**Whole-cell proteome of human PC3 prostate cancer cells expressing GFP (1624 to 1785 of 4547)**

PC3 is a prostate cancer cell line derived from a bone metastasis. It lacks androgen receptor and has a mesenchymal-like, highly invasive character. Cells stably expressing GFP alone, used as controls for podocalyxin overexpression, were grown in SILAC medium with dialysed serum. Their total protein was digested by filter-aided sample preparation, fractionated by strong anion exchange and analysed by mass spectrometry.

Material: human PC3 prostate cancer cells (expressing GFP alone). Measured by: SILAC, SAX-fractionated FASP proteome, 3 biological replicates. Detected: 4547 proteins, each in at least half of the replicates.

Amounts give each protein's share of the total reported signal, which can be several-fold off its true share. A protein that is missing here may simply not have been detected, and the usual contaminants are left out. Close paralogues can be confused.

{"Rank": 1624, "Gene name": "DNM1L", "Protein name": "Dynamin-1-like protein", "Share (ppm)": 60}
{"Rank": 1625, "Gene name": "ARF5", "Protein name": "ADP-ribosylation factor 5", "Share (ppm)": 60}
{"Rank": 1626, "Gene name": "BUB1B", "Protein name": "Mitotic checkpoint serine/threonine-protein kinase BUB1 beta", "Share (ppm)": 60}
{"Rank": 1627, "Gene name": "MYH14", "Protein name": "Myosin-14", "Share (ppm)": 60}
{"Rank": 1628, "Gene name": "WASHC4", "Protein name": "WASH complex subunit 4", "Share (ppm)": 60}
{"Rank": 1629, "Gene name": "SLC5A3", "Protein name": "Sodium/myo-inositol cotransporter", "Share (ppm)": 59}
{"Rank": 1630, "Gene name": "THYN1", "Protein name": "Thymocyte nuclear protein 1", "Share (ppm)": 59}
{"Rank": 1631, "Gene name": "RBM12", "Protein name": "RNA-binding protein 12", "Share (ppm)": 59}
{"Rank": 1632, "Gene name": "PBXIP1", "Protein name": "Pre-B-cell leukemia transcription factor-interacting protein 1", "Share (ppm)": 59}
{"Rank": 1633, "Gene name": "TMX3", "Protein name": "Protein disulfide-isomerase TMX3", "Share (ppm)": 59}
{"Rank": 1634, "Gene name": "HMOX2", "Protein name": "Heme oxygenase 2", "Share (ppm)": 59}
{"Rank": 1635, "Gene name": "DNAJC11", "Protein name": "DnaJ homolog subfamily C member 11", "Share (ppm)": 59}
{"Rank": 1636, "Gene name": "PPP3CA", "Protein name": "Protein phosphatase 3 catalytic subunit alpha", "Share (ppm)": 59}
{"Rank": 1637, "Gene name": "GTF2F1", "Protein name": "General transcription factor IIF subunit 1", "Share (ppm)": 59}
{"Rank": 1638, "Gene name": "ODC1", "Protein name": "Ornithine decarboxylase", "Share (ppm)": 59}
{"Rank": 1639, "Gene name": "MAP2K2", "Protein name": "Dual specificity mitogen-activated protein kinase kinase 2", "Share (ppm)": 59}
{"Rank": 1640, "Gene name": "RRP1B", "Protein name": "Ribosomal RNA processing protein 1 homolog B", "Share (ppm)": 59}
{"Rank": 1641, "Gene name": "TIMM8A", "Protein name": "Mitochondrial import inner membrane translocase subunit Tim8 A", "Share (ppm)": 59}
{"Rank": 1642, "Gene name": "ADPRS", "Protein name": "ADP-ribosylhydrolase ARH3", "Share (ppm)": 59}
{"Rank": 1643, "Gene name": "IGF2R", "Protein name": "Cation-independent mannose-6-phosphate receptor", "Share (ppm)": 58}
{"Rank": 1644, "Gene name": "FAM162A", "Protein name": "Protein FAM162A", "Share (ppm)": 58}
{"Rank": 1645, "Gene name": "ITPR3", "Protein name": "Inositol 1,4,5-trisphosphate-gated calcium channel ITPR3", "Share (ppm)": 58}
{"Rank": 1646, "Gene name": "CZIB", "Protein name": "CXXC motif containing zinc binding protein", "Share (ppm)": 58}
{"Rank": 1647, "Gene name": "NOL11", "Protein name": "Nucleolar protein 11", "Share (ppm)": 58}
{"Rank": 1648, "Gene name": "APOOL", "Protein name": "MICOS complex subunit MIC27", "Share (ppm)": 58}
{"Rank": 1649, "Gene name": "OSBPL8", "Protein name": "Oxysterol-binding protein-related protein 8", "Share (ppm)": 58}
{"Rank": 1650, "Gene name": "MPST", "Protein name": "3-mercaptopyruvate sulfurtransferase", "Share (ppm)": 58}
{"Rank": 1651, "Gene name": "TMX2", "Protein name": "Thioredoxin-related transmembrane protein 2", "Share (ppm)": 58}
{"Rank": 1652, "Gene name": "DTD1", "Protein name": "D-aminoacyl-tRNA deacylase 1", "Share (ppm)": 58}
{"Rank": 1653, "Gene name": "PSMG2", "Protein name": "Proteasome assembly chaperone 2", "Share (ppm)": 58}
{"Rank": 1654, "Gene name": "NAE1", "Protein name": "NEDD8-activating enzyme E1 regulatory subunit", "Share (ppm)": 58}
{"Rank": 1655, "Gene name": "PODXL", "Protein name": "Podocalyxin", "Share (ppm)": 57}
{"Rank": 1656, "Gene name": "PKN2", "Protein name": "Serine/threonine-protein kinase N2", "Share (ppm)": 57}
{"Rank": 1657, "Gene name": "UBE3C", "Protein name": "Ubiquitin-protein ligase E3C", "Share (ppm)": 57}
{"Rank": 1658, "Gene name": "GPHN", "Protein name": "Gephyrin", "Share (ppm)": 57}
{"Rank": 1659, "Gene name": "FLOT1", "Protein name": "Flotillin-1", "Share (ppm)": 57}
{"Rank": 1660, "Gene name": "LAMTOR1", "Protein name": "Ragulator complex protein LAMTOR1", "Share (ppm)": 57}
{"Rank": 1661, "Gene name": "RAE1", "Protein name": "mRNA export factor RAE1", "Share (ppm)": 57}
{"Rank": 1662, "Gene name": "SNX12", "Protein name": "Sorting nexin-12", "Share (ppm)": 57}
{"Rank": 1663, "Gene name": "PON2", "Protein name": "Serum paraoxonase/arylesterase 2", "Share (ppm)": 57}
{"Rank": 1664, "Gene name": "IDE", "Protein name": "Insulin-degrading enzyme", "Share (ppm)": 57}
{"Rank": 1665, "Gene name": "PAPOLA", "Protein name": "Poly(A) polymerase alpha", "Share (ppm)": 57}
{"Rank": 1666, "Gene name": "SPTLC1", "Protein name": "Serine palmitoyltransferase 1", "Share (ppm)": 57}
{"Rank": 1667, "Gene name": "GALM", "Protein name": "Galactose mutarotase", "Share (ppm)": 57}
{"Rank": 1668, "Gene name": "ITCH", "Protein name": "E3 ubiquitin-protein ligase Itchy homolog", "Share (ppm)": 57}
{"Rank": 1669, "Gene name": "EPB41L2", "Protein name": "Band 4.1-like protein 2", "Share (ppm)": 56}
{"Rank": 1670, "Gene name": "CSTF3", "Protein name": "Cleavage stimulation factor subunit 3", "Share (ppm)": 56}
{"Rank": 1671, "Gene name": "NPLOC4", "Protein name": "Nuclear protein localization protein 4 homolog", "Share (ppm)": 56}
{"Rank": 1672, "Gene name": "KGD4", "Protein name": "Alpha-ketoglutarate dehydrogenase component 4", "Share (ppm)": 56}
{"Rank": 1673, "Gene name": "FIP1L1", "Protein name": "Pre-mRNA 3'-end-processing factor FIP1", "Share (ppm)": 56}
{"Rank": 1674, "Gene name": "U2SURP", "Protein name": "U2 snRNP-associated SURP motif-containing protein", "Share (ppm)": 56}
{"Rank": 1675, "Gene name": "PTPN23", "Protein name": "Tyrosine-protein phosphatase non-receptor type 23", "Share (ppm)": 56}
{"Rank": 1676, "Gene name": "MRPS5", "Protein name": "Small ribosomal subunit protein uS5m", "Share (ppm)": 56}
{"Rank": 1677, "Gene name": "ADSL", "Protein name": "Adenylosuccinate lyase", "Share (ppm)": 56}
{"Rank": 1678, "Gene name": "CLPTM1L", "Protein name": "Lipid scramblase CLPTM1L", "Share (ppm)": 56}
{"Rank": 1679, "Gene name": "MACF1", "Protein name": "Microtubule-actin cross-linking factor 1, isoforms 1/2/3/4/5", "Share (ppm)": 56}
{"Rank": 1680, "Gene name": "XPNPEP1", "Protein name": "Xaa-Pro aminopeptidase 1", "Share (ppm)": 56}
{"Rank": 1681, "Gene name": "SMU1", "Protein name": "WD40 repeat-containing protein SMU1", "Share (ppm)": 56}
{"Rank": 1682, "Gene name": "SH3GLB1", "Protein name": "Endophilin-B1", "Share (ppm)": 56}
{"Rank": 1683, "Gene name": "UFM1", "Protein name": "Ubiquitin-fold modifier 1", "Share (ppm)": 56}
{"Rank": 1684, "Gene name": "ARL8B", "Protein name": "ADP-ribosylation factor-like protein 8B", "Share (ppm)": 56}
{"Rank": 1685, "Gene name": "ARL1", "Protein name": "ADP-ribosylation factor-like protein 1", "Share (ppm)": 55}
{"Rank": 1686, "Gene name": "NUP107", "Protein name": "Nuclear pore complex protein Nup107", "Share (ppm)": 55}
{"Rank": 1687, "Gene name": "TRMT5", "Protein name": "tRNA (guanine(37)-N(1))-methyltransferase", "Share (ppm)": 55}
{"Rank": 1688, "Gene name": "AHCYL1", "Protein name": "S-adenosylhomocysteine hydrolase-like protein 1", "Share (ppm)": 55}
{"Rank": 1689, "Gene name": "NDUFB7", "Protein name": "NADH dehydrogenase [ubiquinone] 1 beta subcomplex subunit 7", "Share (ppm)": 55}
{"Rank": 1690, "Gene name": "HACD2", "Protein name": "Very-long-chain (3R)-3-hydroxyacyl-CoA dehydratase 2", "Share (ppm)": 55}
{"Rank": 1691, "Gene name": "GRHPR", "Protein name": "Glyoxylate reductase/hydroxypyruvate reductase", "Share (ppm)": 55}
{"Rank": 1692, "Gene name": "ZC3HAV1", "Protein name": "Zinc finger CCCH-type antiviral protein 1", "Share (ppm)": 55}
{"Rank": 1693, "Gene name": "TM9SF2", "Protein name": "Transmembrane 9 superfamily member 2", "Share (ppm)": 55}
{"Rank": 1694, "Gene name": "CHMP2B", "Protein name": "Charged multivesicular body protein 2b", "Share (ppm)": 55}
{"Rank": 1695, "Gene name": "TRAPPC3", "Protein name": "Trafficking protein particle complex subunit 3", "Share (ppm)": 55}
{"Rank": 1696, "Gene name": "COPG2", "Protein name": "Coatomer subunit gamma-2", "Share (ppm)": 55}
{"Rank": 1697, "Gene name": "THOC6", "Protein name": "THO complex subunit 6", "Share (ppm)": 55}
{"Rank": 1698, "Gene name": "DHX36", "Protein name": "ATP-dependent DNA/RNA helicase DHX36", "Share (ppm)": 55}
{"Rank": 1699, "Gene name": "TBCD", "Protein name": "Tubulin-specific chaperone D", "Share (ppm)": 55}
{"Rank": 1700, "Gene name": "NAA25", "Protein name": "N-alpha-acetyltransferase 25, NatB auxiliary subunit", "Share (ppm)": 55}
{"Rank": 1701, "Gene name": "NUCB2", "Protein name": "Nucleobindin-2", "Share (ppm)": 55}
{"Rank": 1702, "Gene name": "SPCS3", "Protein name": "Signal peptidase complex subunit 3", "Share (ppm)": 55}
{"Rank": 1703, "Gene name": "VKORC1L1", "Protein name": "Vitamin K epoxide reductase complex subunit 1-like protein 1", "Share (ppm)": 54}
{"Rank": 1704, "Gene name": "CHERP", "Protein name": "Calcium homeostasis endoplasmic reticulum protein", "Share (ppm)": 54}
{"Rank": 1705, "Gene name": "GNL3", "Protein name": "Guanine nucleotide-binding protein-like 3", "Share (ppm)": 54}
{"Rank": 1706, "Gene name": "RPA3", "Protein name": "Replication protein A 14 kDa subunit", "Share (ppm)": 54}
{"Rank": 1707, "Gene name": "PWP1", "Protein name": "Periodic tryptophan protein 1 homolog", "Share (ppm)": 54}
{"Rank": 1708, "Gene name": "TUBG1/TUBG2", "Protein name": "Tubulin gamma-1 chain", "Share (ppm)": 54}
{"Rank": 1709, "Gene name": "LIPA", "Protein name": "Lysosomal acid lipase/cholesteryl ester hydrolase", "Share (ppm)": 53}
{"Rank": 1710, "Gene name": "UBE4A", "Protein name": "Ubiquitin conjugation factor E4 A", "Share (ppm)": 53}
{"Rank": 1711, "Gene name": "SNRNP40", "Protein name": "U5 small nuclear ribonucleoprotein 40 kDa protein", "Share (ppm)": 53}
{"Rank": 1712, "Gene name": "PYCR3", "Protein name": "Pyrroline-5-carboxylate reductase 3", "Share (ppm)": 53}
{"Rank": 1713, "Gene name": "NIPSNAP3A", "Protein name": "Protein NipSnap homolog 3A", "Share (ppm)": 53}
{"Rank": 1714, "Gene name": "SPRY4", "Protein name": "Protein sprouty homolog 4", "Share (ppm)": 53}
{"Rank": 1715, "Gene name": "ALDH3A1", "Protein name": "Aldehyde dehydrogenase, dimeric NADP-preferring", "Share (ppm)": 53}
{"Rank": 1716, "Gene name": "TMEM167A", "Protein name": "Protein kish-A", "Share (ppm)": 53}
{"Rank": 1717, "Gene name": "VAPB", "Protein name": "Vesicle-associated membrane protein-associated protein B/C", "Share (ppm)": 53}
{"Rank": 1718, "Gene name": "DCTPP1", "Protein name": "dCTP pyrophosphatase 1", "Share (ppm)": 52}
{"Rank": 1719, "Gene name": "EGFR", "Protein name": "Epidermal growth factor receptor", "Share (ppm)": 52}
{"Rank": 1720, "Gene name": "MRPL39", "Protein name": "Large ribosomal subunit protein mL39", "Share (ppm)": 52}
{"Rank": 1721, "Gene name": "BMS1", "Protein name": "Ribosome biogenesis protein BMS1 homolog", "Share (ppm)": 52}
{"Rank": 1722, "Gene name": "JMJD6", "Protein name": "Bifunctional arginine demethylase and lysyl-hydroxylase JMJD6", "Share (ppm)": 52}
{"Rank": 1723, "Gene name": "RIC8A", "Protein name": "Chaperone Ric-8A", "Share (ppm)": 52}
{"Rank": 1724, "Gene name": "RBX1", "Protein name": "E3 ubiquitin-protein ligase RBX1", "Share (ppm)": 52}
{"Rank": 1725, "Gene name": "MICOS13", "Protein name": "MICOS complex subunit MIC13", "Share (ppm)": 52}
{"Rank": 1726, "Gene name": "DDX27", "Protein name": "Probable ATP-dependent RNA helicase DDX27", "Share (ppm)": 52}
{"Rank": 1727, "Gene name": "TNKS1BP1", "Protein name": "182 kDa tankyrase-1-binding protein", "Share (ppm)": 52}
{"Rank": 1728, "Gene name": "HNRNPA3", "Protein name": "Heterogeneous nuclear ribonucleoprotein A3", "Share (ppm)": 52}
{"Rank": 1729, "Gene name": "MPDU1", "Protein name": "Mannose-P-dolichol utilization defect 1 protein", "Share (ppm)": 51}
{"Rank": 1730, "Gene name": "LRRFIP1", "Protein name": "Leucine-rich repeat flightless-interacting protein 1", "Share (ppm)": 51}
{"Rank": 1731, "Gene name": "THOP1", "Protein name": "Thimet oligopeptidase", "Share (ppm)": 51}
{"Rank": 1732, "Gene name": "CDH2", "Protein name": "Cadherin-2", "Share (ppm)": 51}
{"Rank": 1733, "Gene name": "DDX46", "Protein name": "Probable ATP-dependent RNA helicase DDX46", "Share (ppm)": 51}
{"Rank": 1734, "Gene name": "CKS2", "Protein name": "Cyclin-dependent kinases regulatory subunit 2", "Share (ppm)": 51}
{"Rank": 1735, "Gene name": "SNX5", "Protein name": "Sorting nexin-5", "Share (ppm)": 51}
{"Rank": 1736, "Gene name": "MRPS2", "Protein name": "Small ribosomal subunit protein uS2m", "Share (ppm)": 51}
{"Rank": 1737, "Gene name": "SKIC8", "Protein name": "Superkiller complex protein 8", "Share (ppm)": 51}
{"Rank": 1738, "Gene name": "SAFB2", "Protein name": "Scaffold attachment factor B2", "Share (ppm)": 51}
{"Rank": 1739, "Gene name": "PES1", "Protein name": "Pescadillo homolog", "Share (ppm)": 51}
{"Rank": 1740, "Gene name": "PPP4C", "Protein name": "Serine/threonine-protein phosphatase 4 catalytic subunit", "Share (ppm)": 51}
{"Rank": 1741, "Gene name": "GRWD1", "Protein name": "Glutamate-rich WD repeat-containing protein 1", "Share (ppm)": 51}
{"Rank": 1742, "Gene name": "ST3GAL1", "Protein name": "CMP-N-acetylneuraminate-beta-galactosamide-alpha-2,3-sialyltransferase 1", "Share (ppm)": 51}
{"Rank": 1743, "Gene name": "DNAAF5", "Protein name": "Dynein axonemal assembly factor 5", "Share (ppm)": 51}
{"Rank": 1744, "Gene name": "PDE12", "Protein name": "2',5'-phosphodiesterase 12", "Share (ppm)": 51}
{"Rank": 1745, "Gene name": "GNL1", "Protein name": "Guanine nucleotide-binding protein-like 1", "Share (ppm)": 51}
{"Rank": 1746, "Gene name": "POLR2C", "Protein name": "DNA-directed RNA polymerase II subunit RPB3", "Share (ppm)": 51}
{"Rank": 1747, "Gene name": "CNOT3", "Protein name": "CCR4-NOT transcription complex subunit 3", "Share (ppm)": 50}
{"Rank": 1748, "Gene name": "MRPL17", "Protein name": "Large ribosomal subunit protein bL17m", "Share (ppm)": 50}
{"Rank": 1749, "Gene name": "NOMO2/NOMO1/NOMO3", "Protein name": "BOS complex subunit NOMO2", "Share (ppm)": 50}
{"Rank": 1750, "Gene name": "ZNF326", "Protein name": "DBIRD complex subunit ZNF326", "Share (ppm)": 50}
{"Rank": 1751, "Gene name": "PFKFB2", "Protein name": "6-phosphofructo-2-kinase/fructose-2,6-bisphosphatase 2", "Share (ppm)": 50}
{"Rank": 1752, "Gene name": "PYCR1", "Protein name": "Pyrroline-5-carboxylate reductase 1, mitochondrial", "Share (ppm)": 50}
{"Rank": 1753, "Gene name": "ZC3H15", "Protein name": "Zinc finger CCCH domain-containing protein 15", "Share (ppm)": 50}
{"Rank": 1754, "Gene name": "GALK1", "Protein name": "Galactokinase", "Share (ppm)": 50}
{"Rank": 1755, "Gene name": "METAP1", "Protein name": "Methionine aminopeptidase 1", "Share (ppm)": 50}
{"Rank": 1756, "Gene name": "RHOG", "Protein name": "Rho-related GTP-binding protein RhoG", "Share (ppm)": 50}
{"Rank": 1757, "Gene name": "LUC7L3", "Protein name": "Luc7-like protein 3", "Share (ppm)": 49}
{"Rank": 1758, "Gene name": "SLC4A7", "Protein name": "Sodium bicarbonate cotransporter 3", "Share (ppm)": 49}
{"Rank": 1759, "Gene name": "ATP2B1", "Protein name": "Plasma membrane calcium-transporting ATPase 1", "Share (ppm)": 49}
{"Rank": 1760, "Gene name": "TRIP13", "Protein name": "Pachytene checkpoint protein 2 homolog", "Share (ppm)": 49}
{"Rank": 1761, "Gene name": "DNAJC7", "Protein name": "DnaJ homolog subfamily C member 7", "Share (ppm)": 49}
{"Rank": 1762, "Gene name": "PUS1", "Protein name": "Pseudouridylate synthase 1 homolog", "Share (ppm)": 49}
{"Rank": 1763, "Gene name": "BCAS2", "Protein name": "Pre-mRNA-splicing factor SPF27", "Share (ppm)": 49}
{"Rank": 1764, "Gene name": "HTATSF1", "Protein name": "17S U2 SnRNP complex component HTATSF1", "Share (ppm)": 49}
{"Rank": 1765, "Gene name": "TPP1", "Protein name": "Tripeptidyl-peptidase 1", "Share (ppm)": 49}
{"Rank": 1766, "Gene name": "STUB1", "Protein name": "E3 ubiquitin-protein ligase CHIP", "Share (ppm)": 49}
{"Rank": 1767, "Gene name": "PLBD2", "Protein name": "Putative phospholipase B-like 2", "Share (ppm)": 49}
{"Rank": 1768, "Gene name": "MYL3/MYL1", "Protein name": "Myosin light chain 3", "Share (ppm)": 49}
{"Rank": 1769, "Gene name": "PPM1A", "Protein name": "Protein phosphatase 1A", "Share (ppm)": 49}
{"Rank": 1770, "Gene name": "DDRGK1", "Protein name": "DDRGK domain-containing protein 1", "Share (ppm)": 49}
{"Rank": 1771, "Gene name": "CRNKL1", "Protein name": "Crooked neck-like protein 1", "Share (ppm)": 48}
{"Rank": 1772, "Gene name": "MRPS6", "Protein name": "Small ribosomal subunit protein bS6m", "Share (ppm)": 48}
{"Rank": 1773, "Gene name": "NUP85", "Protein name": "Nuclear pore complex protein Nup85", "Share (ppm)": 48}
{"Rank": 1774, "Gene name": "TP53RK", "Protein name": "EKC/KEOPS complex subunit TP53RK", "Share (ppm)": 48}
{"Rank": 1775, "Gene name": "PRKRA", "Protein name": "Interferon-inducible double-stranded RNA-dependent protein kinase activator A", "Share (ppm)": 48}
{"Rank": 1776, "Gene name": "TAF15", "Protein name": "TATA-binding protein-associated factor 2N", "Share (ppm)": 48}
{"Rank": 1777, "Gene name": "NISCH", "Protein name": "Nischarin", "Share (ppm)": 48}
{"Rank": 1778, "Gene name": "PURA", "Protein name": "Transcriptional activator protein Pur-alpha", "Share (ppm)": 48}
{"Rank": 1779, "Gene name": "GABARAP", "Protein name": "Gamma-aminobutyric acid receptor-associated protein", "Share (ppm)": 48}
{"Rank": 1780, "Gene name": "DAZAP1", "Protein name": "DAZ-associated protein 1", "Share (ppm)": 48}
{"Rank": 1781, "Gene name": "HYPK", "Protein name": "Huntingtin-interacting protein K", "Share (ppm)": 48}
{"Rank": 1782, "Gene name": "GNA13", "Protein name": "Guanine nucleotide-binding protein subunit alpha-13", "Share (ppm)": 48}
{"Rank": 1783, "Gene name": "PPCS", "Protein name": "Phosphopantothenate--cysteine ligase", "Share (ppm)": 48}
{"Rank": 1784, "Gene name": "CSTF1", "Protein name": "Cleavage stimulation factor subunit 1", "Share (ppm)": 48}
{"Rank": 1785, "Gene name": "PFDN4", "Protein name": "Prefoldin subunit 4", "Share (ppm)": 48}